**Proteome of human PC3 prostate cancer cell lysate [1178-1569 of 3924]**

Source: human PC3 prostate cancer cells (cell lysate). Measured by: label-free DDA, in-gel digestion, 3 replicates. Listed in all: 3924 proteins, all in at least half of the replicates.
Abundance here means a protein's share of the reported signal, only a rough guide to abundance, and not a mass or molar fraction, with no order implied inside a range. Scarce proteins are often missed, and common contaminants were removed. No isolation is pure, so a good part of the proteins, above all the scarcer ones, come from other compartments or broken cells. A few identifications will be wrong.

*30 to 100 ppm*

| symbol | protein |
| --- | --- |
| AACS | Acetoacetyl-CoA synthetase |
| AAK1 | AP2-associated protein kinase 1 |
| ABCC4 | ATP-binding cassette sub-family C member 4 |
| ABCF3 | ATP-binding cassette sub-family F member 3 |
| ABHD10 | Palmitoyl-protein thioesterase ABHD10, mitochondrial |
| ACAD9 | Complex I assembly factor ACAD9, mitochondrial |
| ACADM | Medium-chain specific acyl-CoA dehydrogenase, mitochondrial |
| ACADS | Short-chain specific acyl-CoA dehydrogenase, mitochondrial |
| ACOT13 | Acyl-coenzyme A thioesterase 13 |
| ACSF2 | Medium-chain acyl-CoA ligase ACSF2, mitochondrial |
| ACSS2 | Acetyl-coenzyme A synthetase, cytoplasmic |
| ACTA2 | Actin, aortic smooth muscle |
| ACTL6A | Actin-like protein 6A |
| ADSL | Adenylosuccinate lyase |
| AGO2 | Protein argonaute-2 |
| AGR2 | Anterior gradient protein 2 homolog |
| AGTRAP | Type-1 angiotensin II receptor-associated protein |
| AIMP2 | Aminoacyl tRNA synthase complex-interacting multifunctional protein 2 |
| AIP | AH receptor-interacting protein |
| AK1 | Adenylate kinase isoenzyme 1 |
| AKR7A2 | Aflatoxin B1 aldehyde reductase member 2 |
| ALDH4A1 | Delta-1-pyrroline-5-carboxylate dehydrogenase, mitochondrial |
| ALG12 | Dol-P-Man:Man(7)GlcNAc(2)-PP-Dol alpha-1,6-mannosyltransferase |
| ALG9 | Alpha-1,2-mannosyltransferase ALG9 |
| AMFR | E3 ubiquitin-protein ligase AMFR |
| ANKRD17 | Ankyrin repeat domain-containing protein 17 |
| ANKRD28 | Serine/threonine-protein phosphatase 6 regulatory ankyrin repeat subunit A |
| ANP32B | Acidic leucine-rich nuclear phosphoprotein 32 family member B |
| AP1M2 | AP-1 complex subunit mu-2 |
| AP2S1 | AP-2 complex subunit sigma |
| AP3D1 | AP-3 complex subunit delta-1 |
| API5 | Apoptosis inhibitor 5 |
| APLP2 | Amyloid beta precursor like protein 2 |
| APOBEC3C | DNA dC->dU-editing enzyme APOBEC-3C |
| APOO | MICOS complex subunit MIC26 |
| ARF6 | ADP-ribosylation factor 6 |
| ARFGEF1 | Brefeldin A-inhibited guanine nucleotide-exchange protein 1 |
| ARG1 | Arginase-1 |
| ARHGAP1 | Rho GTPase-activating protein 1 |
| ARL1 | ADP-ribosylation factor-like protein 1 |
| ARL3 | ADP-ribosylation factor-like protein 3 |
| ARMCX3 | Armadillo repeat-containing X-linked protein 3 |
| ARPC1A | Actin-related protein 2/3 complex subunit 1A |
| ATP1B3 | Sodium/potassium-transporting ATPase subunit beta-3 |
| ATP5PO | ATP synthase peripheral stalk subunit OSCP, mitochondrial |
| ATP6V0A2 | V-type proton ATPase 116 kDa subunit a 2 |
| ATP6V1C1 | V-type proton ATPase subunit C 1 |
| ATXN10 | Ataxin-10 |
| AZGP1 | Zinc-alpha-2-glycoprotein |
| BAG6 | Large proline-rich protein BAG6 |
| BLMH | Bleomycin hydrolase |
| BRIX1 | Ribosome biogenesis protein BRX1 homolog |
| BYSL | Bystin |
| BZW2 | eIF5-mimic protein 1 |
| C2 | Complement C2 |
| CAPG | Macrophage-capping protein |
| CBR3 | Carbonyl reductase [NADPH] 3 |
| CCDC47 | PAT complex subunit CCDC47 |
| CDK5RAP3 | CDK5 regulatory subunit-associated protein 3 |
| CHID1 | Chitinase domain-containing protein 1 |
| CHM | Rab proteins geranylgeranyltransferase component A 1 |
| CIAO1 | Probable cytosolic iron-sulfur protein assembly protein CIAO1 |
| CISD2 | CDGSH iron-sulfur domain-containing protein 2 |
| CKMT1A | Creatine kinase U-type, mitochondrial |
| CLCN3 | H(+)/Cl(-) exchange transporter 3 |
| CLPB | Mitochondrial disaggregase |
| CMPK1 | UMP-CMP kinase |
| CNP | 2',3'-cyclic-nucleotide 3'-phosphodiesterase |
| COASY | Bifunctional coenzyme A synthase |
| COMT | Catechol O-methyltransferase |
| COPG2 | Coatomer subunit gamma-2 |
| COPS2 | COP9 signalosome complex subunit 2 |
| COPS6 | COP9 signalosome complex subunit 6 |
| COPZ1 | Coatomer subunit zeta-1 |
| CPB2 | Carboxypeptidase B2 |
| CPD | Carboxypeptidase D |
| CPSF3 | Cleavage and polyadenylation specificity factor subunit 3 |
| CPT2 | Carnitine O-palmitoyltransferase 2, mitochondrial |
| CSNK2A2 | Casein kinase II subunit alpha' |
| CSTF1 | Cleavage stimulation factor subunit 1 |
| CTR9 | RNA polymerase-associated protein CTR9 homolog |
| CTSA | Lysosomal protective protein |
| CTSZ | Cathepsin Z |
| CUL1 | Cullin-1 |
| CYB5R1 | NADH-cytochrome b5 reductase 1 |
| DCPS | m7GpppX diphosphatase |
| DCTN4 | Dynactin subunit 4 |
| DCXR | L-xylulose reductase |
| DDAH1 | N(G),N(G)-dimethylarginine dimethylaminohydrolase 1 |
| DDX39B | Spliceosome RNA helicase DDX39B |
| DDX47 | Probable ATP-dependent RNA helicase DDX47 |
| DEGS1 | Sphingolipid delta(4)-desaturase DES1 |
| DEK | Protein DEK |
| DERL2 | Derlin-2 |
| DHFR | Dihydrofolate reductase |
| DHX16 | Pre-mRNA-splicing factor ATP-dependent RNA helicase DHX16 |
| DHX29 | ATP-dependent RNA helicase DHX29 |
| DLG1 | Disks large homolog 1 |
| DNAAF5 | Dynein axonemal assembly factor 5 |
| DNAJA1 | DnaJ homolog subfamily A member 1 |
| DNAJA2 | DnaJ homolog subfamily A member 2 |
| DNAJC9 | DnaJ homolog subfamily C member 9 |
| DNMBP | Dynamin-binding protein |
| DNMT1 | DNA (cytosine-5)-methyltransferase 1 |
| DOCK4 | Dedicator of cytokinesis protein 4 |
| EBP | 3-beta-hydroxysteroid-Delta(8),Delta(7)-isomerase |
| EDC4 | Enhancer of mRNA-decapping protein 4 |
| EDEM3 | ER degradation-enhancing alpha-mannosidase-like protein 3 |
| EEF1E1 | Eukaryotic translation elongation factor 1 epsilon-1 |
| EFL1 | Elongation factor-like GTPase 1 |
| EIF2B1 | Translation initiation factor eIF2B subunit alpha |
| EIF3G | Eukaryotic translation initiation factor 3 subunit G |
| EIF3H | Eukaryotic translation initiation factor 3 subunit H |
| EIF4B | Eukaryotic translation initiation factor 4B |
| EIF4E | Eukaryotic translation initiation factor 4E |
| ELMO2 | Engulfment and cell motility protein 2 |
| ELOVL5 | Very long chain fatty acid elongase 5 |
| EML2 | Echinoderm microtubule-associated protein-like 2 |
| EPPK1 | Epiplakin |
| ERGIC2 | Endoplasmic reticulum-Golgi intermediate compartment protein 2 |
| ERGIC3 | Endoplasmic reticulum-Golgi intermediate compartment protein 3 |
| EXOSC10 | Exosome complex component 10 |
| FAH | Fumarylacetoacetase |
| FAM120A | Constitutive coactivator of PPAR-gamma-like protein 1 |
| FAM91A1 | Protein FAM91A1 |
| FKBP3 | Peptidyl-prolyl cis-trans isomerase FKBP3 |
| FLOT1 | Flotillin-1 |
| FLOT2 | Flotillin-2 |
| FNDC3B | Fibronectin type III domain-containing protein 3B |
| FOLH1 | Glutamate carboxypeptidase 2 |
| FYCO1 | FYVE and coiled-coil domain-containing protein 1 |
| G3BP1 | Ras GTPase-activating protein-binding protein 1 |
| GALE | UDP-glucose 4-epimerase |
| GALK1 | Galactokinase |
| GALM | Galactose mutarotase |
| GATD3B | Glutamine amidotransferase-like class 1 domain-containing protein 3B, mitochondrial |
| GLG1 | Golgi apparatus protein 1 |
| GMPPA | Mannose-1-phosphate guanylyltransferase regulatory subunit alpha |
| GMPPB | Mannose-1-phosphate guanylyltransferase catalytic subunit beta |
| GNA11 | Guanine nucleotide-binding protein subunit alpha-11 |
| GNA13 | Guanine nucleotide-binding protein subunit alpha-13 |
| GNAS | Guanine nucleotide-binding protein G(s) subunit alpha isoforms XLas |
| GNPDA1 | Glucosamine-6-phosphate deaminase 1 |
| GPHN | Gephyrin |
| GRHPR | Glyoxylate reductase/hydroxypyruvate reductase |
| GTF3C3 | General transcription factor 3C polypeptide 3 |
| H2AX | Histone H2AX |
| H6PD | GDH/6PGL endoplasmic bifunctional protein |
| HBS1L | HBS1-like protein |
| HDAC1 | Histone deacetylase 1 |
| HDGF | Hepatoma-derived growth factor |
| HLA-B | HLA class I histocompatibility antigen, B alpha chain |
| HMGB2 | High mobility group protein B2 |
| HNRNPDL | Heterogeneous nuclear ribonucleoprotein D-like |
| HNRNPF | Heterogeneous nuclear ribonucleoprotein F |
| HPCAL1 | Hippocalcin-like protein 1 |
| HSPB1 | Heat shock protein beta-1 |
| HSPBP1 | Hsp70-binding protein 1 |
| IDH3A | Isocitrate dehydrogenase [NAD] subunit alpha, mitochondrial |
| IDH3B | Isocitrate dehydrogenase [NAD] subunit beta, mitochondrial |
| IGLL5 | Immunoglobulin lambda-like polypeptide 5 |
| ILVBL | 2-hydroxyacyl-CoA lyase 2 |
| INTS1 | Integrator complex subunit 1 |
| IPO8 | Importin-8 |
| ISG15 | Ubiquitin-like protein ISG15 |
| ISOC1 | Isochorismatase domain-containing protein 1 |
| ITGA1 | Integrin alpha-1 |
| ITPR1 | Inositol 1,4,5-trisphosphate-gated calcium channel ITPR1 |
| IVD | Isovaleryl-CoA dehydrogenase, mitochondrial |
| KDELR1 | ER lumen protein-retaining receptor 1 |
| KEAP1 | Kelch-like ECH-associated protein 1 |
| KHDRBS1 | KH domain-containing, RNA-binding, signal transduction-associated protein 1 |
| KIFBP | KIF-binding protein |
| KLC1 | Kinesin light chain 1 |
| KNTC1 | Kinetochore-associated protein 1 |
| KPNA1 | Importin subunit alpha-5 |
| KPNA4 | Importin subunit alpha-3 |
| KPNA6 | Importin subunit alpha-7 |
| LACTB2 | Endoribonuclease LACTB2 |
| LAMC2 | Laminin subunit gamma-2 |
| LANCL1 | Glutathione S-transferase LANCL1 |
| LARS2 | Leucine--tRNA ligase, mitochondrial |
| LETM1 | Mitochondrial proton/calcium exchanger protein |
| LIMCH1 | LIM and calponin homology domains-containing protein 1 |
| LPCAT1 | Lysophosphatidylcholine acyltransferase 1 |
| LSR | Lipolysis-stimulated lipoprotein receptor |
| LYPLAL1 | Lysophospholipase-like protein 1 |
| LYZ | Lysozyme C |
| MAN2A1 | Alpha-mannosidase 2 |
| MAN2B1 | Lysosomal alpha-mannosidase |
| MAP1S | Microtubule-associated protein 1S |
| MAPKAPK3 | MAP kinase-activated protein kinase 3 |
| MAT2B | Methionine adenosyltransferase 2 subunit beta |
| MCM5 | DNA replication licensing factor MCM5 |
| ME2 | NAD-dependent malic enzyme, mitochondrial |
| MED23 | Mediator of RNA polymerase II transcription subunit 23 |
| MIA3 | Transport and Golgi organization protein 1 homolog |
| MOB1B | MOB kinase activator 1B |
| MON2 | Protein MON2 homolog |
| MOV10 | Helicase MOV-10 |
| MRPS22 | Small ribosomal subunit protein mS22 |
| MT-CO2 | Cytochrome c oxidase subunit 2 |
| MT-ND5 | NADH-ubiquinone oxidoreductase chain 5 |
| MTAP | S-methyl-5'-thioadenosine phosphorylase |
| MTHFD1L | Monofunctional C1-tetrahydrofolate synthase, mitochondrial |
| MTOR | Serine/threonine-protein kinase mTOR |
| MTX1 | Metaxin-1 |
| MYCBP2 | E3 ubiquitin-protein ligase MYCBP2 |
| MYO1D | Unconventional myosin-Id |
| NAA50 | N-alpha-acetyltransferase 50 |
| NAGK | N-acetyl-D-glucosamine kinase |
| NAPA | Alpha-soluble NSF attachment protein |
| NASP | Nuclear autoantigenic sperm protein |
| NAXE | NAD(P)H-hydrate epimerase |
| NCLN | BOS complex subunit NCLN |
| NDRG3 | Protein NDRG3 |
| NDUFS2 | NADH dehydrogenase [ubiquinone] iron-sulfur protein 2, mitochondrial |
| NDUFS3 | NADH dehydrogenase [ubiquinone] iron-sulfur protein 3, mitochondrial |
| NDUFV1 | NADH dehydrogenase [ubiquinone] flavoprotein 1, mitochondrial |
| NEDD8 | Ubiquitin-like protein NEDD8 |
| NES | Nestin |
| NF1 | Neurofibromin |
| NMD3 | 60S ribosomal export protein NMD3 |
| NNMT | Nicotinamide N-methyltransferase |
| NPTN | Neuroplastin |
| NSDHL | Sterol-4-alpha-carboxylate 3-dehydrogenase, decarboxylating |
| NT5DC2 | 5'-nucleotidase domain-containing protein 2 |
| NUP188 | Nucleoporin NUP188 |
| NUP85 | Nuclear pore complex protein Nup85 |
| OCIAD2 | OCIA domain-containing protein 2 |
| OPLAH | 5-oxoprolinase |
| OXCT1 | Succinyl-CoA:3-ketoacid coenzyme A transferase 1, mitochondrial |
| PAFAH1B2 | Platelet-activating factor acetylhydrolase IB subunit alpha2 |
| PAPSS1 | Bifunctional 3'-phosphoadenosine 5'-phosphosulfate synthase 1 |
| PCYOX1L | Prenylcysteine oxidase 1-like |
| PDLIM5 | PDZ and LIM domain protein 5 |
| PDPR | Pyruvate dehydrogenase phosphatase regulatory subunit, mitochondrial |
| PDS5A | Sister chromatid cohesion protein PDS5 homolog A |
| PDXDC1 | Pyridoxal-dependent decarboxylase domain-containing protein 1 |
| PELP1 | Proline-, glutamic acid- and leucine-rich protein 1 |
| PES1 | Pescadillo homolog |
| PGAM5 | Serine/threonine-protein phosphatase PGAM5, mitochondrial |
| PGM2L1 | Glucose 1,6-bisphosphate synthase |
| PGM3 | Phosphoacetylglucosamine mutase |
| PGM5 | Phosphoglucomutase-like protein 5 |
| PGRMC1 | Membrane-associated progesterone receptor component 1 |
| PHF6 | PHD finger protein 6 |
| PHKB | Phosphorylase b kinase regulatory subunit beta |
| PIGU | GPI-anchor transamidase component PIGU |
| PKP3 | Plakophilin-3 |
| PLAT | Tissue-type plasminogen activator |
| PLCG1 | 1-phosphatidylinositol 4,5-bisphosphate phosphodiesterase gamma-1 |
| PLRG1 | Pleiotropic regulator 1 |
| PNPO | Pyridoxine-5'-phosphate oxidase |
| POFUT2 | GDP-fucose protein O-fucosyltransferase 2 |
| POLDIP2 | Polymerase delta-interacting protein 2 |
| POLR2A | DNA-directed RNA polymerase II subunit RPB1 |
| POLR3B | DNA-directed RNA polymerase III subunit RPC2 |
| PPOX | Protoporphyrinogen oxidase |
| PPP1CB | Serine/threonine-protein phosphatase PP1-beta catalytic subunit |
| PPP2R5D | Serine/threonine-protein phosphatase 2A 56 kDa regulatory subunit delta isoform |
| PPP2R5E | Serine/threonine-protein phosphatase 2A 56 kDa regulatory subunit epsilon isoform |
| PRCP | Lysosomal Pro-X carboxypeptidase |
| PRKACA | cAMP-dependent protein kinase catalytic subunit alpha |
| PRKAR1A | cAMP-dependent protein kinase type I-alpha regulatory subunit |
| PRPF4 | U4/U6 small nuclear ribonucleoprotein Prp4 |
| PSMD4 | 26S proteasome non-ATPase regulatory subunit 4 |
| PSMD5 | 26S proteasome non-ATPase regulatory subunit 5 |
| PSPC1 | Paraspeckle component 1 |
| PTK2 | Focal adhesion kinase 1 |
| PTK7 | Inactive tyrosine-protein kinase 7 |
| PYCR1 | Pyrroline-5-carboxylate reductase 1, mitochondrial |
| RAB18 | Ras-related protein Rab-18 |
| RAB25 | Ras-related protein Rab-25 |
| RAB5C | Ras-related protein Rab-5C |
| RAC2 | Ras-related C3 botulinum toxin substrate 2 |
| RAD50 | DNA repair protein RAD50 |
| RAI14 | Ankycorbin |
| RAP1GDS1 | Rap1 GTPase-GDP dissociation stimulator 1 |
| RAP2B | Ras-related protein Rap-2b |
| RAVER1 | Ribonucleoprotein PTB-binding 1 |
| RBBP4 | Histone-binding protein RBBP4 |
| RBM25 | RNA-binding protein 25 |
| RBM39 | RNA-binding protein 39 |
| RCC1 | Regulator of chromosome condensation |
| RDH10 | Retinol dehydrogenase 10 |
| REEP5 | Receptor expression-enhancing protein 5 |
| RETSAT | All-trans-retinol 13,14-reductase |
| REXO2 | Oligoribonuclease, mitochondrial |
| RFC4 | Replication factor C subunit 4 |
| RHOA | Transforming protein RhoA |
| RMDN1 | Regulator of microtubule dynamics protein 1 |
| ROCK1 | Rho-associated protein kinase 1 |
| RPL10 | Large ribosomal subunit protein uL16 |
| RPL17 | Large ribosomal subunit protein uL22 |
| RPL19 | Large ribosomal subunit protein eL19 |
| RPL24 | Large ribosomal subunit protein eL24 |
| RPL26L1 | Ribosomal protein uL24-like |
| RPL27A | Large ribosomal subunit protein uL15 |
| RPL34 | Large ribosomal subunit protein eL34 |
| RPL35A | Large ribosomal subunit protein eL33 |
| RPL36 | Large ribosomal subunit protein eL36 |
| RPS14 | Small ribosomal subunit protein uS11 |
| RPS26 | Small ribosomal subunit protein eS26 |
| RPS6KA1 | Ribosomal protein S6 kinase alpha-1 |
| RRAS | Ras-related protein R-Ras |
| RSU1 | Ras suppressor protein 1 |
| RTCA | RNA 3'-terminal phosphate cyclase |
| RTRAF | RNA transcription, translation and transport factor protein |
| SBDS | Ribosome maturation protein SBDS |
| SCAMP2 | Secretory carrier-associated membrane protein 2 |
| SEC11A | Signal peptidase complex catalytic subunit SEC11A |
| SEC23IP | SEC23-interacting protein |
| SEC63 | Translocation protein SEC63 homolog |
| SERPINB8 | Serpin B8 |
| SIL1 | Nucleotide exchange factor SIL1 |
| SKIC2 | Superkiller complex protein 2 |
| SKIC8 | Superkiller complex protein 8 |
| SKP1 | S-phase kinase-associated protein 1 |
| SLC12A4 | Solute carrier family 12 member 4 |
| SLC1A4 | Neutral amino acid transporter A |
| SLC25A24 | Mitochondrial adenyl nucleotide antiporter SLC25A24 |
| SLC30A7 | Zinc transporter 7 |
| SLC35A2 | UDP-galactose translocator |
| SLC44A1 | Choline transporter-like protein 1 |
| SLCO4A1 | Solute carrier organic anion transporter family member 4A1 |
| SMS | Spermine synthase |
| SMU1 | WD40 repeat-containing protein SMU1 |
| SNRNP40 | U5 small nuclear ribonucleoprotein 40 kDa protein |
| SNRPB | Small nuclear ribonucleoprotein-associated proteins B and B' |
| SNX2 | Sorting nexin-2 |
| SNX27 | Sorting nexin-27 |
| SNX3 | Sorting nexin-3 |
| SPCS3 | Signal peptidase complex subunit 3 |
| SPON2 | Spondin-2 |
| SPR | Sepiapterin reductase |
| SRRT | Serrate RNA effector molecule homolog |
| SSBP1 | Single-stranded DNA-binding protein, mitochondrial |
| SUCLA2 | Succinate--CoA ligase [ADP-forming] subunit beta, mitochondrial |
| SUMO1 | Small ubiquitin-related modifier 1 |
| SUPT5H | Transcription elongation factor SPT5 |
| SUPT6H | Transcription elongation factor SPT6 |
| SYPL1 | Synaptophysin-like protein 1 |
| TACO1 | Translational activator of cytochrome c oxidase 1 |
| TAP2 | Antigen peptide transporter 2 |
| TARDBP | TAR DNA-binding protein 43 |
| TBCA | Tubulin-specific chaperone A |
| TBL2 | Transducin beta-like protein 2 |
| TBRG4 | FAST kinase domain-containing protein 4 |
| TCERG1 | Transcription elongation regulator 1 |
| TCIRG1 | V-type proton ATPase 116 kDa subunit a 3 |
| THEM6 | Protein THEM6 |
| TIMM50 | Mitochondrial import inner membrane translocase subunit TIM50 |
| TJP1 | Tight junction protein 1 |
| TM9SF1 | Transmembrane 9 superfamily member 1 |
| TMBIM6 | Bax inhibitor 1 |
| TMCO1 | Calcium load-activated calcium channel |
| TMED4 | Transmembrane emp24 domain-containing protein 4 |
| TMEM131 | Transmembrane protein 131 |
| TMEM161A | Transmembrane protein 161A |
| TNPO2 | Transportin-2 |
| TPBG | Trophoblast glycoprotein |
| TPP1 | Tripeptidyl-peptidase 1 |
| TRA2B | Transformer-2 protein homolog beta |
| TRMT10C | tRNA methyltransferase 10 homolog C |
| TRRAP | Transformation/transcription domain-associated protein |
| TSPAN15 | Tetraspanin-15 |
| TSR1 | Pre-rRNA-processing protein TSR1 homolog |
| TUBB3 | Tubulin beta-3 chain |
| TXN | Thioredoxin |
| TXNDC17 | Thioredoxin domain-containing protein 17 |
| TYMP | Thymidine phosphorylase |
| U2AF1 | Splicing factor U2AF 35 kDa subunit |
| UBE2D3 | Ubiquitin-conjugating enzyme E2 D3 |
| UBE2L3 | Ubiquitin-conjugating enzyme E2 L3 |
| UBE3A | Ubiquitin-protein ligase E3A |
| UBTF | Nucleolar transcription factor 1 |
| UQCRFS1 | Cytochrome b-c1 complex subunit Rieske, mitochondrial |
| UROD | Uroporphyrinogen decarboxylase |
| UTP20 | Small subunit processome component 20 homolog |
| VAPA | Vesicle-associated membrane protein-associated protein A |
| VAPB | Vesicle-associated membrane protein-associated protein B/C |
| VLDLR | Very low-density lipoprotein receptor |
| VPS26A | Vacuolar protein sorting-associated protein 26A |
| WDR18 | WD repeat-containing protein 18 |
| WDR26 | WD repeat-containing protein 26 |
| WDR77 | Methylosome protein WDR77 |
| XRN1 | 5'-3' exoribonuclease 1 |
| YTHDC2 | 3'-5' RNA helicase YTHDC2 |
| ZC3HAV1 | Zinc finger CCCH-type antiviral protein 1 |
| ZMPSTE24 | CAAX prenyl protease 1 homolog |
| ZW10 | Centromere/kinetochore protein zw10 homolog |